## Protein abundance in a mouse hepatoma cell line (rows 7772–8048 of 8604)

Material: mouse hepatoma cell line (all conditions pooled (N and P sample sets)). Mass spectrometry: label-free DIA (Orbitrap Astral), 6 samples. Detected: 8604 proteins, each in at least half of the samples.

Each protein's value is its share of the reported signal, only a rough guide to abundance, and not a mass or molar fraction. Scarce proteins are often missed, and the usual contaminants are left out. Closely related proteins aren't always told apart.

7772. Kat6b, Histone acetyltransferase KAT6B [Q8BRB7] — 2.9 ppm
7773. Znf131, Zinc finger protein 131 [Q8K3J5] — 2.9 ppm
7774. Prr5l, Proline-rich protein 5-like [A2AVJ5] — 2.9 ppm
7775. Nipal3, NIPA-like protein 3 [Q8BGN5] — 2.9 ppm
7776. Apoe, Apolipoprotein E [P08226] — 2.9 ppm
7777. Sufu, Suppressor of fused homolog [Q9Z0P7] — 2.9 ppm
7778. Rgs12, Regulator of G-protein signaling 12 [Q8CGE9] — 2.9 ppm
7779. Abhd18, Protein ABHD18 [Q8C1A9] — 2.9 ppm
7780. Phka1, Phosphorylase b kinase regulatory subunit alpha, skeletal muscle isoform [P18826] — 2.9 ppm
7781. Znhit6, Box C/D snoRNA protein 1 [Q3UFB2] — 2.9 ppm
7782. Rab43, Ras-related protein Rab-43 [Q8CG50] — 2.9 ppm
7783. Gstt1, Glutathione S-transferase theta-1 [Q64471] — 2.9 ppm
7784. Irak3, Interleukin-1 receptor-associated kinase 3 [Q8K4B2] — 2.9 ppm
7785. Ano8, Anoctamin-8 [Q6PB70] — 2.9 ppm
7786. Atf6, Cyclic AMP-dependent transcription factor ATF-6 alpha [F6VAN0] — 2.9 ppm
7787. Faim, Fas apoptotic inhibitory molecule 1 [Q9WUD8] — 2.9 ppm
7788. Zer1, Protein zer-1 homolog [Q80ZJ6] — 2.9 ppm
7789. Bach1, Transcription regulator protein BACH1 [P97302] — 2.9 ppm
7790. Unc119, Protein unc-119 homolog A [Q9Z2R6] — 2.9 ppm
7791. B4galt3, Beta-1,4-galactosyltransferase 3 [Q91YY2] — 2.9 ppm
7792. Alg14, UDP-N-acetylglucosamine transferase subunit ALG14 [Q9D081] — 2.9 ppm
7793. Tnfrsf21, Tumor necrosis factor receptor superfamily member 21 [Q9EPU5] — 2.9 ppm
7794. Nectin1, Nectin-1 [Q9JKF6] — 2.9 ppm
7795. Mxi1, Max-interacting protein 1 [P50540] — 2.9 ppm
7796. Rnd1, Rho-related GTP-binding protein Rho6 [Q8BLR7] — 2.9 ppm
7797. Zfp282, Zinc finger protein 282 [E9PVC2] — 2.9 ppm
7798. Cox18, Cytochrome c oxidase assembly protein COX18, mitochondrial [Q8VC74] — 2.9 ppm
7799. Rflnb, Refilin-B [Q5SVD0] — 2.9 ppm
7800. Larp1b, La ribonucleoprotein 1B [F6U5V1] — 2.9 ppm
7801. Pfkfb4, 6-phosphofructo-2-kinase/fructose-2,6-bisphosphatase 4 [Q6DTY7] — 2.9 ppm
7802. Cdca7l, Cell division cycle-associated 7-like protein [Q922M5] — 2.9 ppm
7803. Arhgef3, Rho guanine nucleotide exchange factor 3 [Q91X46] — 2.9 ppm
7804. Pitpnm2, Membrane-associated phosphatidylinositol transfer protein 2 [Q6ZPQ6] — 2.9 ppm
7805. Cenpk, Centromere protein K [Q9ESN5] — 2.9 ppm
7806. Ephb6, Ephrin type-B receptor 6 [O08644] — 2.9 ppm
7807. Pttg1, Securin [Q9CQJ7] — 2.9 ppm
7808. Zfp955a, Zinc finger protein 955B [L7N232] — 2.9 ppm
7809. Cep164, Centrosomal protein of 164 kDa [Q5DU05] — 2.8 ppm
7810. Syngr2, Synaptogyrin-2 [O55101] — 2.8 ppm
7811. Kif7, Kinesin-like protein KIF7 [B7ZNG0] — 2.8 ppm
7812. Irak2, Interleukin-1 receptor-associated kinase-like 2 [Q8CFA1] — 2.8 ppm
7813. Klhl30, Kelch-like protein 30 [Q8C3F7] — 2.8 ppm
7814. Edem1, ER degradation-enhancing alpha-mannosidase-like protein 1 [Q925U4] — 2.8 ppm
7815. Brwd1, Bromodomain and WD repeat-containing protein 1 [Q921C3] — 2.8 ppm
7816. Rpp14, Ribonuclease P protein subunit p14 [Q9CQH8] — 2.8 ppm
7817. Uggt2, UDP-glucose glycoprotein glucosyltransferase 2 [E9Q4X2] — 2.8 ppm
7818. 4930453N24Rik, Dense incisors [Q9DCQ5] — 2.8 ppm
7819. Tmem144, Transmembrane protein 144 [Q8VEH0] — 2.8 ppm
7820. Scai, Protein SCAI [Q8C8N2] — 2.8 ppm
7821. Fam118a, Protein FAM118A [Q91YN1] — 2.8 ppm
7822. Cep85, Centrosomal protein of 85 kDa [Q8BMK0] — 2.8 ppm
7823. Siva1, Apoptosis regulatory protein Siva [O54926] — 2.8 ppm
7824. Entpd7, Ectonucleoside triphosphate diphosphohydrolase 7 [Q3TCT4] — 2.8 ppm
7825. Entpd4, Ectonucleoside triphosphate diphosphohydrolase 4 [Q9DBT4] — 2.8 ppm
7826. Mastl, Serine/threonine-protein kinase greatwall [Q8C0P0] — 2.8 ppm
7827. Dgcr2, Integral membrane protein DGCR2/IDD [P98154] — 2.8 ppm
7828. Nacc2, Nucleus accumbens-associated protein 2 [Q9DCM7] — 2.8 ppm
7829. Uba7, Ubiquitin-like modifier-activating enzyme 7 [Q9DBK7] — 2.8 ppm
7830. Tpgs1, Tubulin polyglutamylase complex subunit 1 [Q99MS8] — 2.8 ppm
7831. Als2cl, ALS2 C-terminal-like protein [Q60I26] — 2.8 ppm
7832. Fbxl12, F-box/LRR-repeat protein 12 [Q9EPX5] — 2.8 ppm
7833. Gnb5, Guanine nucleotide-binding protein subunit beta-5 [P62881] — 2.8 ppm
7834. Rnf8, E3 ubiquitin-protein ligase RNF8 [Q8VC56] — 2.8 ppm
7835. Nr1d2, Nuclear receptor subfamily 1 group D member 2 [Q60674] — 2.8 ppm
7836. Zfp747, Zinc finger protein 747 [Q8BHM7] — 2.8 ppm
7837. Cks1b, Cyclin-dependent kinases regulatory subunit 1 [P61025] — 2.8 ppm
7838. Phf1, PHD finger protein 1 [Q9Z1B8] — 2.8 ppm
7839. Znf518a, Zinc finger protein 518A [B2RRF6] — 2.8 ppm
7840. Cbx6, Chromobox protein homolog 6 [Q9DBY5] — 2.8 ppm
7841. Zfp958, Zinc finger protein 958 [F6R9A8] — 2.8 ppm
7842. Bard1, BRCA1-associated RING domain protein 1 [O70445] — 2.8 ppm
7843. Prkab2, 5'-AMP-activated protein kinase subunit beta-2 [Q6PAM0] — 2.8 ppm
7844. Trmt2b, tRNA (uracil-5-)-methyltransferase homolog B [Q8BQJ6] — 2.8 ppm
7845. Cxcl16, C-X-C motif chemokine 16 [Q8BSU2] — 2.8 ppm
7846. Nsdhl, Sterol-4-alpha-carboxylate 3-dehydrogenase, decarboxylating [Q9R1J0] — 2.8 ppm
7847. Gm14326, Predicted gene 14399 [A2ARW8] — 2.8 ppm
7848. Scube3, Signal peptide, CUB and EGF-like domain-containing protein 3 [Q66PY1] — 2.8 ppm
7849. Pex7, Peroxisomal targeting signal 2 receptor [P97865] — 2.7 ppm
7850. Cpeb2, Cytoplasmic polyadenylation element-binding protein 2 [Q812E0] — 2.7 ppm
7851. Fam43a, Protein FAM43A [Q8BUP8] — 2.7 ppm
7852. Irak1, Interleukin-1 receptor-associated kinase 1 [Q62406] — 2.7 ppm
7853. Col3a1, Collagen alpha-1(III) chain [P08121] — 2.7 ppm
7854. Pole2, DNA polymerase epsilon subunit 2 [O54956] — 2.7 ppm
7855. Atf6b, Cyclic AMP-dependent transcription factor ATF-6 beta [O35451] — 2.7 ppm
7856. Zfp413, Zinc finger protein 563 [B8JJZ9] — 2.7 ppm
7857. Kcmf1, E3 ubiquitin-protein ligase KCMF1 [Q80UY2] — 2.7 ppm
7858. Tmem39a, Transmembrane protein 39A [Q9CYC3] — 2.7 ppm
7859. Mex3a, Mex3 RNA binding family member A [G3UYU0] — 2.7 ppm
7860. Dpy19l4, Probable C-mannosyltransferase DPY19L4 [A2AJQ3] — 2.7 ppm
7861. Znrf1, E3 ubiquitin-protein ligase ZNRF1 [Q91V17] — 2.7 ppm
7862. Slc25a23, Mitochondrial adenyl nucleotide antiporter SLC25A23 [Q6GQS1] — 2.7 ppm
7863. Mtrr, Methionine synthase reductase [Q8C1A3] — 2.7 ppm
7864. Plpp3, Phospholipid phosphatase 3 [Q99JY8] — 2.7 ppm
7865. Slc41a2, Solute carrier family 41 member 2 [Q8BYR8] — 2.7 ppm
7866. Sdsl, Serine dehydratase-like [Q8R238] — 2.7 ppm
7867. Lsm11, U7 snRNA-associated Sm-like protein LSm11 [Q8BUV6] — 2.7 ppm
7868. Slco1a4, Solute carrier organic anion transporter family member 1A4 [Q9EP96] — 2.7 ppm
7869. Cluap1, Clusterin-associated protein 1 [Q8R3P7] — 2.7 ppm
7870. Mapkapk3, MAP kinase-activated protein kinase 3 [Q3UMW7] — 2.7 ppm
7871. Dhrs11, Dehydrogenase/reductase SDR family member 11 [Q3U0B3] — 2.7 ppm
7872. Ap3m2, AP-3 complex subunit mu-2 [Q8R2R9] — 2.7 ppm
7873. Sfxn5, Sideroflexin-5 [Q925N0] — 2.7 ppm
7874. Lin7a, Protein lin-7 homolog A [Q8JZS0] — 2.7 ppm
7875. Znf276, Zinc finger protein 276 [Q8CE64] — 2.7 ppm
7876. Btbd3, BTB/POZ domain-containing protein 3 [P58545] — 2.7 ppm
7877. Tbck, TBC domain-containing protein kinase-like protein [Q8BM85] — 2.7 ppm
7878. Mapkap1, Target of rapamycin complex 2 subunit MAPKAP1 [Q8BKH7] — 2.7 ppm
7879. Stau2, Double-stranded RNA-binding protein Staufen homolog 2 [Q8CJ67] — 2.7 ppm
7880. Prr14l, Proline rich 14-like [E9Q7C4] — 2.7 ppm
7881. Ferry3, FERRY endosomal RAB5 effector complex subunit 3 [Q91YN0] — 2.7 ppm
7882. Ddit4, DNA damage-inducible transcript 4 protein [Q9D3F7] — 2.7 ppm
7883. Peli2, E3 ubiquitin-protein ligase pellino homolog 2 [Q8BST6] — 2.6 ppm
7884. Hdac5, Histone deacetylase 5 [Q9Z2V6] — 2.6 ppm
7885. Wdfy2, WD repeat and FYVE domain-containing protein 2 [Q8BUB4] — 2.6 ppm
7886. Troap, Tastin [B7ZNG4] — 2.6 ppm
7887. Zfp715, Zinc finger protein 715 [G3X9T1] — 2.6 ppm
7888. Rbbp8, DNA endonuclease RBBP8 [Q80YR6] — 2.6 ppm
7889. Prickle3, Prickle planar cell polarity protein 3 [Q80VL3] — 2.6 ppm
7890. Dgcr6, Protein DGCR6 [O35347] — 2.6 ppm
7891. Sbno2, Protein strawberry notch homolog 2 [Q7TNB8] — 2.6 ppm
7892. Cdhr2, Cadherin-related family member 2 [E9Q7P9] — 2.6 ppm
7893. Notch1, Neurogenic locus notch homolog protein 1 [Q01705] — 2.6 ppm
7894. Actmap, Actin maturation protease [J3QPC3] — 2.6 ppm
7895. Zdhhc4, Palmitoyltransferase ZDHHC4 [Q9D6H5] — 2.6 ppm
7896. E2f7, Transcription factor E2F7 [Q6S7F2] — 2.6 ppm
7897. Q91WD4, UPF0415 protein C7orf25 homolog — 2.6 ppm
7898. Rad54l, DNA repair and recombination protein RAD54-like [P70270] — 2.6 ppm
7899. Tbpl1, TATA box-binding protein-like 1 [P62340] — 2.6 ppm
7900. Tgfbr1, TGF-beta receptor type-1 [Q64729] — 2.6 ppm
7901. Zfp26, Zinc finger protein 26 [P10076] — 2.6 ppm
7902. Mllt11, Protein AF1q [P97783] — 2.6 ppm
7903. Gm45871, Predicted gene 45871 [A0A1B0GRI9] — 2.6 ppm
7904. Lrsam1, E3 ubiquitin-protein ligase LRSAM1 [Q80ZI6] — 2.6 ppm
7905. Ccdc85b, Coiled-coil domain-containing protein 85B [Q6PDY0] — 2.6 ppm
7906. Gpam, Glycerol-3-phosphate acyltransferase 1, mitochondrial [Q61586] — 2.6 ppm
7907. Zfp433, Zinc finger protein 433 [A0A0J9YUD4] — 2.6 ppm
7908. Spire2, Protein spire homolog 2 [Q8K1S6] — 2.6 ppm
7909. Dus1l, tRNA-dihydrouridine(16/17) synthase [NAD(P)(+)]-like [Q8C2P3] — 2.6 ppm
7910. Tmbim4, Protein lifeguard 4 [Q9DA39] — 2.6 ppm
7911. Zfp383, Zinc finger protein 383 [A0A087WRR7] — 2.6 ppm
7912. Nrif1, Neurotrophin receptor-interacting factor 1 [Q923B3] — 2.6 ppm
7913. Vav2, Guanine nucleotide exchange factor VAV2 [Q60992] — 2.6 ppm
7914. Net1, Neuroepithelial cell-transforming gene 1 protein [Q9Z206] — 2.6 ppm
7915. Chd7, Chromodomain-helicase-DNA-binding protein 7 [A2AJK6] — 2.5 ppm
7916. Cdadc1, Cytidine and dCMP deaminase domain-containing protein 1 [Q8BMD5] — 2.5 ppm
7917. Zfp11, Zinc finger protein 11 [P10751] — 2.5 ppm
7918. Slc39a1, Zinc transporter ZIP1 [Q9QZ03] — 2.5 ppm
7919. Skp2, S-phase kinase-associated protein 2 [Q9Z0Z3] — 2.5 ppm
7920. Relb, Transcription factor RelB [Q04863] — 2.5 ppm
7921. Smim26, Gene model 561, (NCBI) [Q3V460] — 2.5 ppm
7922. Kdm4a, Lysine-specific demethylase 4A [Q8BW72] — 2.5 ppm
7923. Hdac8, Histone deacetylase 8 [Q8VH37] — 2.5 ppm
7924. Nat9, Alpha/beta-tubulin-N-acetyltransferase 9 [Q3UG98] — 2.5 ppm
7925. Slc4a8, Electroneutral sodium bicarbonate exchanger 1 [Q8JZR6] — 2.5 ppm
7926. H2-M3, Histocompatibility 2, M region locus 3 [Q31093] — 2.5 ppm
7927. Ing1, Inhibitor of growth protein 1 [Q9QXV3] — 2.5 ppm
7928. Nsun3, tRNA (cytosine(34)-C(5))-methyltransferase, mitochondrial [Q8CCT7] — 2.5 ppm
7929. Vegfa, Vascular endothelial growth factor A, long form [Q00731] — 2.5 ppm
7930. Kat5, Histone acetyltransferase KAT5 [Q8CHK4] — 2.5 ppm
7931. Litaf, Lipopolysaccharide-induced tumor necrosis factor-alpha factor homolog [Q9JLJ0] — 2.5 ppm
7932. Galt, Galactose-1-phosphate uridylyltransferase [Q03249] — 2.5 ppm
7933. Trerf1, Transcriptional-regulating factor 1 [Q8BXJ2] — 2.5 ppm
7934. Foxn2, Forkhead box N2 [E9Q7L6] — 2.5 ppm
7935. Mill2, MHC class I-like protein MILL2 [Q8HWE5] — 2.5 ppm
7936. Trnau1ap, tRNA selenocysteine 1-associated protein 1 [Q80VC6] — 2.5 ppm
7937. Xlr3b, X-linked lymphocyte-regulated protein 3B [Q6P205] — 2.5 ppm
7938. Tmem82, Transmembrane protein 82 [Q8R115] — 2.5 ppm
7939. Rbm43, RNA-binding protein 43 [Q99J64] — 2.5 ppm
7940. Phka2, Phosphorylase b kinase regulatory subunit alpha, liver isoform [Q8BWJ3] — 2.5 ppm
7941. Mast3, Microtubule-associated serine/threonine-protein kinase 3 [Q3U214] — 2.5 ppm
7942. Rap2a, Ras-related protein Rap-2a [Q80ZJ1] — 2.5 ppm
7943. Sprtn, DNA-dependent metalloprotease SPRTN [G3X912] — 2.5 ppm
7944. Ccne1, G1/S-specific cyclin-E1 [Q61457] — 2.5 ppm
7945. Talpid3, Protein TALPID3 [E9PV87] — 2.5 ppm
7946. Ksr1, Kinase suppressor of Ras 1 [Q61097] — 2.5 ppm
7947. Stx11, Syntaxin-11 [Q9D3G5] — 2.5 ppm
7948. Tcf7, Transcription factor 7 [Q00417] — 2.5 ppm
7949. Orai1, Calcium release-activated calcium channel protein 1 [Q8BWG9] — 2.5 ppm
7950. Zfp1004, Predicted gene 14139 [F6ZS36] — 2.5 ppm
7951. Zfp53, KRAB-containing zinc-finger protein KRAZ1 [Q9Z117] — 2.5 ppm
7952. Efcab7, EF-hand calcium-binding domain-containing protein 7 [Q8VDY4] — 2.4 ppm
7953. Orc6, Origin recognition complex subunit 6 [Q9WUJ8] — 2.4 ppm
7954. Zfp866, Zinc finger protein 866 [Q6PGD2] — 2.4 ppm
7955. Ikzf5, Zinc finger protein Pegasus [Q8BU00] — 2.4 ppm
7956. Dpcd, Protein DPCD [Q8BPA8] — 2.4 ppm
7957. Ccp110, Centriolar coiled-coil protein of 110 kDa [Q7TSH4] — 2.4 ppm
7958. Itpk1, Inositol-tetrakisphosphate 1-kinase [Q8BYN3] — 2.4 ppm
7959. Tob2, Protein Tob2 [Q9JM55] — 2.4 ppm
7960. Trappc2, Trafficking protein particle complex subunit 2 [Q9CQP2] — 2.4 ppm
7961. Coq2, 4-hydroxybenzoate polyprenyltransferase, mitochondrial [Q66JT7] — 2.4 ppm
7962. Iqsec2, IQ motif and SEC7 domain-containing protein 2 [Q5DU25] — 2.4 ppm
7963. Enkd1, Enkurin domain-containing protein 1 [Q7TSV9] — 2.4 ppm
7964. Znf414, Zinc finger protein 414 [Q9DCK4] — 2.4 ppm
7965. Appbp2, Amyloid protein-binding protein 2 [Q9DAX9] — 2.4 ppm
7966. Dgkz, Diacylglycerol kinase zeta [Q80UP3] — 2.4 ppm
7967. Crem, cAMP-responsive element modulator [P27699] — 2.4 ppm
7968. Asf1b, Histone chaperone ASF1B [Q9DAP7] — 2.4 ppm
7969. Lurap1l, Leucine rich adaptor protein 1-like [Q8K2P1] — 2.4 ppm
7970. Slc50a1, Sugar transporter SWEET1 [Q9CXK4] — 2.4 ppm
7971. Esco2, N-acetyltransferase ESCO2 [Q8CIB9] — 2.4 ppm
7972. Hace1, E3 ubiquitin-protein ligase HACE1 [Q3U0D9] — 2.4 ppm
7973. Firrm, FIGNL1-interacting regulator of recombination and mitosis [Q3TQQ9] — 2.4 ppm
7974. Dvl3, Segment polarity protein dishevelled homolog DVL-3 [Q61062] — 2.4 ppm
7975. Rhobtb3, Rho-related BTB domain-containing protein 3 [Q9CTN4] — 2.4 ppm
7976. Scamp5, Secretory carrier-associated membrane protein 5 [Q9JKD3] — 2.4 ppm
7977. Trmt44, Probable tRNA (uracil-O(2)-)-methyltransferase [Q9D2Q2] — 2.4 ppm
7978. Whr1, Winged helix repair factor 1 [Q9JHN8] — 2.4 ppm
7979. Rmi1, RecQ-mediated genome instability protein 1 [Q9D4G9] — 2.4 ppm
7980. Cep72, Centrosomal protein of 72 kDa [Q9D3R3] — 2.4 ppm
7981. Nudt6, Nucleoside diphosphate-linked moiety X motif 6 [Q8CH40] — 2.4 ppm
7982. Aggf1, Angiogenic factor with G patch and FHA domains 1 [Q7TN31] — 2.4 ppm
7983. Prelid2, PRELI domain-containing protein 2 [Q0VBB0] — 2.4 ppm
7984. Wbp1l, WW domain binding protein 1-like [Q8BGW2] — 2.4 ppm
7985. N4bp3, NEDD4-binding protein 3 [Q8C7U1] — 2.4 ppm
7986. Q9CRW3, UPF0538 protein C2orf76 homolog — 2.4 ppm
7987. Cep295, Centrosomal protein of 295 kDa [Q8BQ48] — 2.4 ppm
7988. Tbkbp1, TANK-binding kinase 1-binding protein 1 [A2A9T0] — 2.4 ppm
7989. Neil1, Endonuclease 8-like 1 [Q8K4Q6] — 2.4 ppm
7990. Pheta1, Sesquipedalian-1 [Q8BH49] — 2.3 ppm
7991. Dtl, Denticleless protein homolog [Q3TLR7] — 2.3 ppm
7992. Pcdhgc5, Pcdhgc5 protein [Q91XW9] — 2.3 ppm
7993. Abca2, ATP-binding cassette sub-family A member 2 [P41234] — 2.3 ppm
7994. Maml2, Mastermind like transcriptional coactivator 2 [F6U238] — 2.3 ppm
7995. Chrnb1, Acetylcholine receptor subunit beta [P09690] — 2.3 ppm
7996. Hps3, BLOC-2 complex member HPS3 [Q91VB4] — 2.3 ppm
7997. Ifi27l2b, Interferon alpha-inducible protein 27-like protein 2B [Q8VC49] — 2.3 ppm
7998. Tulp4, Tubby-related protein 4 [Q9JIL5] — 2.3 ppm
7999. Rc3h2, Roquin-2 [P0C090] — 2.3 ppm
8000. Senp5, Sentrin-specific protease 5 [Q6NXL6] — 2.3 ppm
8001. Lto1, Protein LTO1 homolog [Q8CH62] — 2.3 ppm
8002. Nedd9, Enhancer of filamentation 1 [O35177] — 2.3 ppm
8003. Pigl, N-acetylglucosaminyl-phosphatidylinositol de-N-acetylase [Q5SX19] — 2.3 ppm
8004. Snai1, Zinc finger protein SNAI1 [Q02085] — 2.3 ppm
8005. Gm2004, Predicted gene 14419 [A2ARL5] — 2.3 ppm
8006. A930007A09Rik, RIKEN cDNA A930007A09 gene [A0A668KM50] — 2.3 ppm
8007. Mettl5, rRNA N(6)-adenosine-methyltransferase METTL5 [Q8K1A0] — 2.3 ppm
8008. Tns1, Tensin-1 [E9Q0S6] — 2.3 ppm
8009. Csnk1g2, Casein kinase I isoform gamma-2 [Q8BVP5] — 2.3 ppm
8010. Eurl, Protein EURL homolog [Q9D7G4] — 2.3 ppm
8011. Zfp397, Zinc finger protein 397 [Q7TNK4] — 2.3 ppm
8012. Amigo2, Amphoterin-induced protein 2 [Q80ZD9] — 2.3 ppm
8013. Pkd1, Polycystin-1 [O08852] — 2.3 ppm
8014. Gadd45a, Growth arrest and DNA damage-inducible protein GADD45 alpha [P48316] — 2.2 ppm
8015. Rbm18, Probable RNA-binding protein 18 [Q9CR83] — 2.2 ppm
8016. Lrig1, Leucine-rich repeats and immunoglobulin-like domains protein 1 [P70193] — 2.2 ppm
8017. Nlk, Serine/threonine-protein kinase NLK [O54949] — 2.2 ppm
8018. Ntn4, Netrin-4 [Q9JI33] — 2.2 ppm
8019. Tceanc2, Transcription elongation factor A N-terminal and central domain-containing protein 2 [Q8R2M0] — 2.2 ppm
8020. Fadd, FAS-associated death domain protein [Q61160] — 2.2 ppm
8021. Morc4, MORC family CW-type zinc finger protein 4 [Q8BMD7] — 2.2 ppm
8022. Rnf135, E3 ubiquitin-protein ligase RNF135 [Q9CWS1] — 2.2 ppm
8023. Stk17b, Serine/threonine-protein kinase 17B [Q8BG48] — 2.2 ppm
8024. Znf703, Zinc finger protein 703 [P0CL69] — 2.2 ppm
8025. Zc3h3, Zinc finger CCCH domain-containing protein 3 [Q8CHP0] — 2.2 ppm
8026. Fan1, Fanconi-associated nuclease 1 [Q69ZT1] — 2.2 ppm
8027. Wnk4, Serine/threonine-protein kinase WNK4 [Q80UE6] — 2.2 ppm
8028. Zbtb41, Zinc finger and BTB domain-containing protein 41 [Q811F1] — 2.2 ppm
8029. Ttc23, Tetratricopeptide repeat protein 23 [Q8CHY7] — 2.2 ppm
8030. Ppfibp2, Liprin-beta-2 [O35711] — 2.2 ppm
8031. Atp10a, Phospholipid-transporting ATPase VA [O54827] — 2.2 ppm
8032. Trmt61a, tRNA (adenine(58)-N(1))-methyltransferase catalytic subunit TRMT61A [Q80XC2] — 2.2 ppm
8033. H2-K1, H-2 class I histocompatibility antigen, K-K alpha chain [P04223] — 2.2 ppm
8034. Tmco3, Transmembrane and coiled-coil domain-containing protein 3 [Q8BH01] — 2.2 ppm
8035. Snx10, Sorting nexin-10 [Q9CWT3] — 2.2 ppm
8036. Pja1, E3 ubiquitin-protein ligase Praja-1 [O55176] — 2.2 ppm
8037. Dedd, Death effector domain-containing protein [Q9Z1L3] — 2.2 ppm
8038. Wsb1, WD repeat and SOCS box-containing protein 1 [O54927] — 2.2 ppm
8039. Cep70, Centrosomal protein of 70 kDa [Q6IQY5] — 2.2 ppm
8040. Slc20a1, Sodium-dependent phosphate transporter 1 [Q61609] — 2.1 ppm
8041. Pigm, GPI alpha-1,4-mannosyltransferase I, catalytic subunit [Q8C2R7] — 2.1 ppm
8042. Tmem161a, Transmembrane protein 161A [Q8VCA6] — 2.1 ppm
8043. Tmem69, Transmembrane protein 69 [Q3KQJ0] — 2.1 ppm
8044. Fastk, Fas-activated serine/threonine kinase [Q9JIX9] — 2.1 ppm
8045. Slc35b1, Solute carrier family 35 member B1 [P97858] — 2.1 ppm
8046. Det1, DET1 homolog [Q9D0A0] — 2.1 ppm
8047. Aebp1, Adipocyte enhancer-binding protein 1 [Q640N1] — 2.1 ppm
8048. Ube2g2, Ubiquitin-conjugating enzyme E2 G2 [P60605] — 2.1 ppm